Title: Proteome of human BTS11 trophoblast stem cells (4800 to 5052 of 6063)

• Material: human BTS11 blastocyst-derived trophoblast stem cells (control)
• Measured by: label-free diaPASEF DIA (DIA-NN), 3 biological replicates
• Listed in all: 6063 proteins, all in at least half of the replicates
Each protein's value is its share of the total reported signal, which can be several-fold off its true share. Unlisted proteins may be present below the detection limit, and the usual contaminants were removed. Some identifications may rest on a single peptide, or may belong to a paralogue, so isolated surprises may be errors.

• COQ7 – NADPH-dependent 3-demethoxyubiquinone 3-hydroxylase, mitochondrial | 16 ppm, detected in 2 of 3
• MTX3 – Metaxin-3 | 16 ppm
• DDX11/DDX11L8 – ATP-dependent DNA helicase DDX11 | 16 ppm
• ANKHD1 – Ankyrin repeat and KH domain-containing protein 1 | 16 ppm
• NEPRO – Nucleolus and neural progenitor protein | 16 ppm
• ALDH3A1/ALDH3B1/ALDH3B2/… – Aldehyde dehydrogenase, dimeric NADP-preferring | 16 ppm
• GPALPP1 – GPALPP motifs-containing protein 1 | 16 ppm
• ANKRD46 – Ankyrin repeat domain-containing protein 46 | 16 ppm, detected in 2 of 3
• SLC9A8 – Sodium/hydrogen exchanger 8 | 16 ppm
• RFX1 – MHC class II regulatory factor RFX1 | 16 ppm
• TSPYL1 – Testis-specific Y-encoded-like protein 1 | 16 ppm
• GALNT3 – Polypeptide N-acetylgalactosaminyltransferase 3 | 16 ppm
• DCAF16 – DDB1- and CUL4-associated factor 16 | 16 ppm, detected in 2 of 3
• ITPRID2 – Protein ITPRID2 | 16 ppm
• VPS41 – Vacuolar protein sorting-associated protein 41 homolog | 16 ppm
• RNASEH2B – Ribonuclease H2 subunit B | 16 ppm
• KIF23 – Kinesin-like protein KIF23 | 16 ppm
• LZTFL1 – Leucine zipper transcription factor-like protein 1 | 16 ppm
• NUS1 – Dehydrodolichyl diphosphate synthase complex subunit NUS1 | 16 ppm
• SLC25A19 – Mitochondrial thiamine pyrophosphate carrier | 16 ppm
• SYNRG – Synergin gamma | 16 ppm
• SALL4 – Sal-like protein 4 | 16 ppm
• SH3GL3 – Endophilin-A3 | 16 ppm
• MED15 – Mediator of RNA polymerase II transcription subunit 15 | 16 ppm
• UACA – Uveal autoantigen with coiled-coil domains and ankyrin repeats | 16 ppm
• ERVMER34-1 – Endogenous retroviral envelope protein HEMO | 16 ppm
• MORF4L2 – Mortality factor 4-like protein 2 | 16 ppm
• SMAD5 – Mothers against decapentaplegic homolog 5 | 16 ppm
• BOD1L1 – Biorientation of chromosomes in cell division protein 1-like 1 | 16 ppm
• PDCL – Phosducin-like protein | 16 ppm, detected in 2 of 3
• ADGRL3 – Adhesion G protein-coupled receptor L3 | 16 ppm
• NOPCHAP1 – NOP protein chaperone 1 | 16 ppm
• LAMC2 – Laminin subunit gamma-2 | 16 ppm
• TAF9/TAF9B – Transcription initiation factor TFIID subunit 9 | 16 ppm
• INTS7 – Integrator complex subunit 7 | 16 ppm
• SMPDL3A – Cyclic GMP-AMP phosphodiesterase SMPDL3A | 16 ppm
• FAR2 – Fatty acyl-CoA reductase 2 | 16 ppm
• RNF31 – E3 ubiquitin-protein ligase RNF31 | 16 ppm
• VMA12 – Vacuolar ATPase assembly protein VMA12 | 16 ppm
• TANC2 – Protein TANC2 | 16 ppm
• CEP170B – Centrosomal protein of 170 kDa protein B | 16 ppm
• CHD6/CHD8 – Chromodomain-helicase-DNA-binding protein 6 | 16 ppm
• TUBGCP6 – Gamma-tubulin complex component 6 | 16 ppm
• UBE2E2 – Ubiquitin-conjugating enzyme E2 E2 | 16 ppm
• ANKMY2 – Ankyrin repeat and MYND domain-containing protein 2 | 16 ppm
• PPP1R18 – Phostensin | 16 ppm
• EPHB4 – Ephrin type-B receptor 4 | 16 ppm
• ANKRD13A – Ankyrin repeat domain-containing protein 13A | 16 ppm
• CTIF – CBP80/20-dependent translation initiation factor | 16 ppm
• SLX9 – Ribosome biogenesis protein SLX9 homolog | 16 ppm
• CCDC117 – Coiled-coil domain-containing protein 117 | 16 ppm
• MAP2K6 – Dual specificity mitogen-activated protein kinase kinase 6 | 16 ppm
• CENATAC – Centrosomal AT-AC splicing factor | 16 ppm, detected in 2 of 3
• TMEM177 – Transmembrane protein 177 | 16 ppm
• PRMT7 – Protein arginine N-methyltransferase 7 | 16 ppm
• RPP40 – Ribonuclease P protein subunit p40 | 16 ppm
• SSNA1 – Microtubule nucleation factor SSNA1 | 16 ppm
• SERPINE1 – Plasminogen activator inhibitor 1 | 16 ppm
• QSOX1 – Sulfhydryl oxidase 1 | 16 ppm, detected in 2 of 3
• DHX33 – ATP-dependent RNA helicase DHX33 | 16 ppm
• CTU1 – Cytoplasmic tRNA 2-thiolation protein 1 | 16 ppm
• MCRIP1 – Mapk-regulated corepressor-interacting protein 1 | 16 ppm
• ZC3H7A – Zinc finger CCCH domain-containing protein 7A | 16 ppm
• MKRN2 – E3 ubiquitin-protein ligase makorin-2 | 16 ppm
• RIPK1 – Receptor-interacting serine/threonine-protein kinase 1 | 16 ppm
• NR2F6 – Nuclear receptor subfamily 2 group F member 6 | 16 ppm
• MYLK – Myosin light chain kinase, smooth muscle | 16 ppm
• NPEPL1 – Probable aminopeptidase NPEPL1 | 16 ppm
• MPHOSPH8 – M-phase phosphoprotein 8 | 16 ppm, detected in 2 of 3
• FGFR1OP2 – FGFR1 oncogene partner 2 | 16 ppm, detected in 2 of 3
• ZC2HC1A – Zinc finger C2HC domain-containing protein 1A | 16 ppm
• ARHGEF5 – Rho guanine nucleotide exchange factor 5 | 16 ppm
• BCL2L12 – Bcl-2-like protein 12 | 16 ppm
• TMEM259 – Membralin | 16 ppm
• ITPKC – Inositol-trisphosphate 3-kinase C | 16 ppm
• WBP4 – WW domain-binding protein 4 | 16 ppm
• MTO1 – 5-taurinomethyluridine-[tRNA] synthase subunit MTO1, mitochondrial | 16 ppm
• DESI1 – Desumoylating isopeptidase 1 | 16 ppm
• CHCHD4 – Mitochondrial intermembrane space import and assembly protein 40 | 16 ppm
• CEP97 – Centrosomal protein of 97 kDa | 15 ppm
• GPR89A/GPR89B – Golgi pH regulator A | 15 ppm
• HAUS3 – HAUS augmin-like complex subunit 3 | 15 ppm
• RPP14 – Ribonuclease P protein subunit p14 | 15 ppm, detected in 2 of 3
• NOP53 – Ribosome biogenesis protein NOP53 | 15 ppm
• FCF1 – rRNA-processing protein FCF1 homolog | 15 ppm, detected in 2 of 3
• ATPAF1 – ATP synthase mitochondrial F1 complex assembly factor 1 | 15 ppm
• TBC1D24 – TBC1 domain family member 24 | 15 ppm
• KIF16B – Kinesin-like protein KIF16B | 15 ppm, detected in 2 of 3
• POLR3K – DNA-directed RNA polymerase III subunit RPC10 | 15 ppm
• LEPROTL1 – Leptin receptor overlapping transcript-like 1 | 15 ppm
• LENG8 – Leukocyte receptor cluster member 8 | 15 ppm
• DST – Dystonin | 15 ppm
• ZMAT2 – Zinc finger matrin-type protein 2 | 15 ppm
• RASAL2 – Ras GTPase-activating protein nGAP | 15 ppm
• ZNF217 – Zinc finger protein 217 | 15 ppm
• METTL16 – RNA N(6)-adenosine-methyltransferase METTL16 | 15 ppm
• CDC42EP4 – Cdc42 effector protein 4 | 15 ppm
• TCF25 – Ribosome quality control complex subunit TCF25 | 15 ppm
• ACSF3 – Malonate--CoA ligase ACSF3, mitochondrial | 15 ppm
• TRIOBP – TRIO and F-actin-binding protein | 15 ppm
• F2RL1 – Proteinase-activated receptor 2 | 15 ppm
• FRMD6 – FERM domain-containing protein 6 | 15 ppm
• DCUN1D3 – DCN1-like protein 3 | 15 ppm
• RAB11FIP5 – Rab11 family-interacting protein 5 | 15 ppm
• GPATCH8 – G patch domain-containing protein 8 | 15 ppm
• NR2F2 – COUP transcription factor 2 | 15 ppm
• METTL5 – rRNA N(6)-adenosine-methyltransferase METTL5 | 15 ppm
• F3 – Tissue factor | 15 ppm
• RETREG3 – Reticulophagy regulator 3 | 15 ppm
• GTF2H4 – General transcription factor IIH subunit 4 | 15 ppm
• GLIPR2 – Golgi-associated plant pathogenesis-related protein 1 | 15 ppm
• WDR20 – WD repeat-containing protein 20 | 15 ppm, detected in 2 of 3
• PANK1/PANK2/PANK3 – Pantothenate kinase 1 | 15 ppm, detected in 2 of 3
• S100A9 – Protein S100-A9 | 15 ppm
• VIRMA – Protein virilizer homolog | 15 ppm
• GALNT6 – Polypeptide N-acetylgalactosaminyltransferase 6 | 15 ppm
• MTM1 – Myotubularin | 15 ppm
• TRMT10A – tRNA methyltransferase 10 homolog A | 15 ppm
• PRRC2B – Protein PRRC2B | 15 ppm
• CDC37L1 – Hsp90 co-chaperone Cdc37-like 1 | 15 ppm
• NEMP1 – Nuclear envelope integral membrane protein 1 | 15 ppm
• LIMK2 – LIM domain kinase 2 | 15 ppm
• UHRF2 – E3 ubiquitin-protein ligase UHRF2 | 15 ppm
• GPATCH4 – G patch domain-containing protein 4 | 15 ppm, detected in 2 of 3
• SIK3 – Serine/threonine-protein kinase SIK3 | 15 ppm
• GSE1 – Genetic suppressor element 1 | 15 ppm
• PLAAT3 – Phospholipase A and acyltransferase 3 | 15 ppm
• SELENOO – Protein adenylyltransferase SelO, mitochondrial | 15 ppm
• PTPRE – Receptor-type tyrosine-protein phosphatase epsilon | 15 ppm
• SMYD3 – Histone-lysine N-methyltransferase SMYD3 | 15 ppm
• CNOT11 – CCR4-NOT transcription complex subunit 11 | 15 ppm
• TRMT61A – tRNA (adenine(58)-N(1))-methyltransferase catalytic subunit TRMT61A | 15 ppm
• SYNJ2 – Synaptojanin-2 | 15 ppm
• TRAPPC2/TRAPPC2B – Trafficking protein particle complex subunit 2 | 15 ppm
• TRO/MAGED2 – Trophinin | 15 ppm
• RBM42 – RNA-binding protein 42 | 15 ppm, detected in 2 of 3
• POLR3E – DNA-directed RNA polymerase III subunit RPC5 | 15 ppm
• CEP170/CEP170B – Centrosomal protein of 170 kDa | 15 ppm
• NHSL3 – NHS-like protein 3 | 15 ppm
• COL6A1 – Collagen alpha-1(VI) chain | 15 ppm, detected in 2 of 3
• TMBIM6 – Bax inhibitor 1 | 15 ppm
• PNMA5 – Paraneoplastic antigen-like protein 5 | 15 ppm
• NCOR1 – Nuclear receptor corepressor 1 | 15 ppm
• NCOA3 – Nuclear receptor coactivator 3 | 15 ppm
• TKFC – Triokinase/FMN cyclase | 15 ppm
• CXADR – Coxsackievirus and adenovirus receptor | 15 ppm
• C19orf47 – Uncharacterized protein C19orf47 | 15 ppm
• CHPF – Chondroitin sulfate synthase 2 | 15 ppm
• MTRR – Methionine synthase reductase | 15 ppm
• LHB/CGB3/CGB7/… – Lutropin subunit beta | 15 ppm, detected in 2 of 3
• MIA2/CTAGE1 – Melanoma inhibitory activity protein 2 | 15 ppm
• TAF5 – Transcription initiation factor TFIID subunit 5 | 15 ppm
• APIP – Methylthioribulose-1-phosphate dehydratase | 15 ppm
• ACOT2/ACOT1/ACOT6 – Acyl-coenzyme A thioesterase 2, mitochondrial | 15 ppm
• CBLB – E3 ubiquitin-protein ligase CBL-B | 15 ppm
• ZNF185 – Zinc finger protein 185 | 15 ppm
• CIP2A – Protein CIP2A | 15 ppm, detected in 2 of 3
• TTC19 – Tetratricopeptide repeat protein 19, mitochondrial | 15 ppm
• TSC2 – Tuberin | 15 ppm
• MTSS2 – Protein MTSS 2 | 15 ppm
• TRUB1 – Pseudouridylate synthase TRUB1 | 15 ppm, detected in 2 of 3
• CLN3 – Battenin | 15 ppm
• SCLY – Selenocysteine lyase | 15 ppm
• CWC27 – Spliceosome-associated protein CWC27 homolog | 15 ppm
• NMNAT1 – Nicotinamide/nicotinic acid mononucleotide adenylyltransferase 1 | 15 ppm
• YEATS4 – YEATS domain-containing protein 4 | 15 ppm, detected in 2 of 3
• SNTA1/SNTB2/SNTB1 – Alpha-1-syntrophin | 15 ppm
• SELENOW – Selenoprotein W | 15 ppm, detected in 2 of 3
• UHRF1 – E3 ubiquitin-protein ligase UHRF1 | 15 ppm
• TRIO – Triple functional domain protein | 15 ppm
• RPS19BP1 – Active regulator of SIRT1 | 15 ppm
• MARS2 – Methionine--tRNA ligase, mitochondrial | 15 ppm
• TRMT11 – tRNA (guanine(10)-N(2))-methyltransferase TRMT11 | 15 ppm, detected in 2 of 3
• TIMELESS – Protein timeless homolog | 15 ppm
• DSG3 – Desmoglein-3 | 15 ppm
• PHF23 – PHD finger protein 23 | 15 ppm, detected in 2 of 3
• GATAD2B – Transcriptional repressor p66-beta | 15 ppm
• WNT5A/WNT5B – Protein Wnt-5a | 15 ppm
• TASOR – Protein TASOR | 15 ppm
• BDH2 – Dehydrogenase/reductase SDR family member 6 | 15 ppm
• SCFD2 – Sec1 family domain-containing protein 2 | 14 ppm
• ZNHIT3 – Zinc finger HIT domain-containing protein 3 | 14 ppm
• NUP42 – Nucleoporin NUP42 | 14 ppm
• ABI2 – Abl interactor 2 | 14 ppm
• COL12A1 – Collagen alpha-1(XII) chain | 14 ppm
• PRAG1 – Inactive tyrosine-protein kinase PRAG1 | 14 ppm
• FYB1 – FYN-binding protein 1 | 14 ppm
• RGPD2 – RANBP2-like and GRIP domain-containing protein 2 | 14 ppm
• CUX1 – Homeobox protein cut-like 1 | 14 ppm
• CYP20A1 – Cytochrome P450 20A1 | 14 ppm, detected in 2 of 3
• MCL1 – Induced myeloid leukemia cell differentiation protein Mcl-1 | 14 ppm
• DXO – Decapping and exoribonuclease protein | 14 ppm, detected in 2 of 3
• ABCC4 – ATP-binding cassette sub-family C member 4 | 14 ppm
• TUT1 – Speckle targeted PIP5K1A-regulated poly(A) polymerase | 14 ppm
• RABEP1 – Rab GTPase-binding effector protein 1 | 14 ppm
• MLLT1 – Protein ENL | 14 ppm
• COQ9 – Ubiquinone biosynthesis protein COQ9, mitochondrial | 14 ppm
• URB1 – Nucleolar pre-ribosomal-associated protein 1 | 14 ppm
• FRMD8 – FERM domain-containing protein 8 | 14 ppm
• HUS1 – Checkpoint protein HUS1 | 14 ppm
• VSIR – V-type immunoglobulin domain-containing suppressor of T-cell activation | 14 ppm, detected in 2 of 3
• POU2F2/POU2F1/POU2F3 – POU domain, class 2, transcription factor 2 | 14 ppm
• MNAT1 – CDK-activating kinase assembly factor MAT1 | 14 ppm
• POLG2 – DNA polymerase subunit gamma-2 | 14 ppm, detected in 2 of 3
• SLC16A10 – Monocarboxylate transporter 10 | 14 ppm, detected in 2 of 3
• SMC6 – Structural maintenance of chromosomes protein 6 | 14 ppm
• TYW5 – tRNA wybutosine-synthesizing protein 5 | 14 ppm
• HMG20B – SWI/SNF-related matrix-associated actin-dependent regulator of chromatin subfamily E member 1-related | 14 ppm
• HELZ2 – 3'-5' exoribonuclease HELZ2 | 14 ppm
• NUDT3 – Diphosphoinositol polyphosphate phosphohydrolase 1 | 14 ppm
• PIP5K1A/PIPSL – Phosphatidylinositol 4-phosphate 5-kinase type-1 alpha | 14 ppm
• RANBP6 – Ran-binding protein 6 | 14 ppm
• POLRMT – DNA-directed RNA polymerase, mitochondrial | 14 ppm
• SNX24 – Sorting nexin-24 | 14 ppm, detected in 2 of 3
• VPS13A – Intermembrane lipid transfer protein VPS13A | 14 ppm, detected in 2 of 3
• TAF6 – Transcription initiation factor TFIID subunit 6 | 14 ppm
• KIDINS220 – Kinase D-interacting substrate of 220 kDa | 14 ppm
• TCAF2 – TRPM8 channel-associated factor 2 | 14 ppm, detected in 2 of 3
• CCNC – Cyclin-C | 14 ppm
• APOBEC3C – DNA dC->dU-editing enzyme APOBEC-3C | 14 ppm
• HOOK1 – Protein Hook homolog 1 | 14 ppm
• TSPAN15 – Tetraspanin-15 | 14 ppm
• TMEM115 – Transmembrane protein 115 | 14 ppm, detected in 2 of 3
• ZNF385A – Zinc finger protein 385A | 14 ppm
• ARHGEF10 – Rho guanine nucleotide exchange factor 10 | 14 ppm, detected in 2 of 3
• VPS8 – Vacuolar protein sorting-associated protein 8 homolog | 14 ppm
• NES – Nestin | 14 ppm, detected in 2 of 3
• PROM1 – Prominin-1 | 14 ppm
• TOR3A – Torsin-3A | 14 ppm, detected in 2 of 3
• C1orf52 – UPF0690 protein C1orf52 | 14 ppm
• TTK – Dual specificity protein kinase TTK | 14 ppm
• MCEE – Methylmalonyl-CoA epimerase, mitochondrial | 14 ppm
• BBX – HMG box transcription factor BBX | 14 ppm, detected in 2 of 3
• MTMR14 – Phosphatidylinositol-3,5-bisphosphate 3-phosphatase MTMR14 | 14 ppm
• CCNT1 – Cyclin-T1 | 14 ppm
• EHBP1 – EH domain-binding protein 1 | 14 ppm
• CAMKK2 – Calcium/calmodulin-dependent protein kinase kinase 2 | 14 ppm
• AP4B1 – AP-4 complex subunit beta-1 | 14 ppm
• MORC2 – ATPase MORC2 | 14 ppm
• ACBD5 – Acyl-CoA-binding domain-containing protein 5 | 14 ppm
• OSBPL10 – Oxysterol-binding protein-related protein 10 | 14 ppm
• POGZ – Pogo transposable element with ZNF domain | 14 ppm
• KDM2A – Lysine-specific demethylase 2A | 14 ppm
• ZC3H4 – Zinc finger CCCH domain-containing protein 4 | 14 ppm
• NACC2/NACC1 – Nucleus accumbens-associated protein 2 | 14 ppm
• ESS2 – Splicing factor ESS-2 homolog | 14 ppm
• MITD1 – MIT domain-containing protein 1 | 14 ppm
• GINS2 – DNA replication complex GINS protein PSF2 | 14 ppm
• SYT7 – Synaptotagmin-7 | 14 ppm
• NME6 – Nucleoside diphosphate kinase 6 | 14 ppm
• VRK2 – Serine/threonine-protein kinase VRK2 | 14 ppm
• TBC1D9B – TBC1 domain family member 9B | 14 ppm
• UBTD1/UBTD2 – Ubiquitin domain-containing protein 1 | 14 ppm